sarco/endoplasmic reticulum Ca2+-ATPase (TGGT1_230420) in Toxoplasma gondii

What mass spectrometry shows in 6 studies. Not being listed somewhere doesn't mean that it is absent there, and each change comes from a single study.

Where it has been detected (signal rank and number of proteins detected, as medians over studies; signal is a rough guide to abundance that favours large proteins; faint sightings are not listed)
tachyzoites  #270 of 4400 (3 studies, 120 to 280)
cultured cells  #330 of 2600 (1 study)

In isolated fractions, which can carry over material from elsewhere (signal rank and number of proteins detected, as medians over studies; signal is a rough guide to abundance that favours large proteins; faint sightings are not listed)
tachyzoites, cytoskeleton  #220 of 980 (1 study)

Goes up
Toxoplasma gondii infection vs uninfected — cultured human cells — quantified only in infected (n=6)